**P2Y purinoceptor 11 (P2RY11), Homo sapiens**

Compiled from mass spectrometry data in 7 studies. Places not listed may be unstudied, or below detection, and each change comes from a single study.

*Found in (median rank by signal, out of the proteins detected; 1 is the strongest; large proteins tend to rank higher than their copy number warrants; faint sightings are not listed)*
* monocyte-derived macrophages  no. 2300 of 5000 (2 studies, 770 to 3800)

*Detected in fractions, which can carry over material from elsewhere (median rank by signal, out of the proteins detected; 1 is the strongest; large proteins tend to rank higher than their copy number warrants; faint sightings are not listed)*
* SEM cells, cell surface  no. 190 of 2400 (1 study)

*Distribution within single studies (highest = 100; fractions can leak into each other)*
* SEM cells cell surface 100, TOM-1 cells cell surface 11, SUP-B15 cells cell surface 7, BV-173 cells cell surface 4, down to EBV B lymphoblastoid cells cell surface 1

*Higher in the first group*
* EBV infection (4 days) vs uninfected — primary B cells isolated from human peripheral blood and cultured — 5.4× (n=3)
* EBV infection (7 days) vs uninfected — primary B cells isolated from human peripheral blood and cultured — 10× (n=3)
* EBV infection (14 days) vs uninfected — primary B cells isolated from human peripheral blood and cultured — 9.7× (n=3)
* EBV infection (28 days) vs uninfected — primary B cells isolated from human peripheral blood and cultured — 6.8× (n=3)
* CTCF degradation by IAA (48 h) vs untreated — human SEM B-cell acute lymphoblastic leukemia cells carrying an auxin-inducible degron on CTCF — 1.9× (n=3)
* PMA-differentiated M0 macrophages vs undifferentiated THP-1 monocytes — PMA-differentiated human THP-1 macrophages vs human THP-1 cells — quantified only in M0 (n=3)

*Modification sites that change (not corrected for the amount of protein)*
* S341 phosphorylation (Q96G91): M2a (M-CSF, then IL-4 and IL-13) vs M1 (GM-CSF, then LPS and IFN-γ) — primary human monocyte-derived macrophages differentiated in vitro from blood CD14+ monocytes — 7.5× higher (n=4)